== SAUSA300_0248 – Putative teichoic acid biosynthesis protein F, Staphylococcus aureus [A0A0H2XKA0] ==

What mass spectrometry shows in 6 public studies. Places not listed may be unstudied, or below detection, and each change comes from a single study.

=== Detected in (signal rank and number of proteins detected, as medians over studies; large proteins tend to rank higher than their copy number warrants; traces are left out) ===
cultured cells  no. 890 of 1500 (5 studies, 560 to 980)

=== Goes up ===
growth on bovine serum vs growth on BHI, in Staphylococcus aureus JE2 (MRSA) cultures grown on agar: 3.9× (n=5)

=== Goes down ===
growth in milk vs growth on bovine serum, in Staphylococcus aureus JE2 (MRSA) cultures grown on agar: 3.3× (n=5)